## 5574074, Dipeptidyl-peptidase in Aedes aegypti [A0A6I8TQM8]

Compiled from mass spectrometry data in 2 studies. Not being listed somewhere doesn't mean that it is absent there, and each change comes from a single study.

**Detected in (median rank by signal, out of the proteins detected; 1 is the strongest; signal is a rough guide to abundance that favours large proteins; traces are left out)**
- embryo (Aedes aegypti with Wolbachia pipientis) [rank 410 of 1000 (1 study)]
- testis (Aedes aegypti with Wolbachia pipientis) [rank 1600 of 2400 (1 study)]

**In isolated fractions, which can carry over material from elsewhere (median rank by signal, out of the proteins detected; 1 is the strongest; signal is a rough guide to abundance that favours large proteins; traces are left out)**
- ovarian follicle, eggshell [rank 63 of 220 (1 study)]